Vitis vinifera VIT_07s0005g02010 – Nitrogen regulatory protein P-II-like

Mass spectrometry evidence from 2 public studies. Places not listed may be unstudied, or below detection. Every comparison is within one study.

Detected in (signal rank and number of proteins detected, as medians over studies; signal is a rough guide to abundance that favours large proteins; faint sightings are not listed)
berry mesocarp | rank 520 of 1400 (1 study)
leaf petiole | rank 970 of 3900 (1 study)
leaf petiole (Vitis vinifera with Grapevine red blotch virus) | rank 1000 of 4000 (1 study)
leaf | rank 1100 of 2900 (1 study)
leaf (Vitis vinifera with Grapevine red blotch virus) | rank 1100 of 3000 (1 study)

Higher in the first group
berry mesocarp of Niagara Rosada grapevine | post-veraison vs veraison | 1.7-fold (n=3)

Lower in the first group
berry mesocarp of Niagara Rosada grapevine | veraison vs pre-veraison | 2.3-fold (n=3)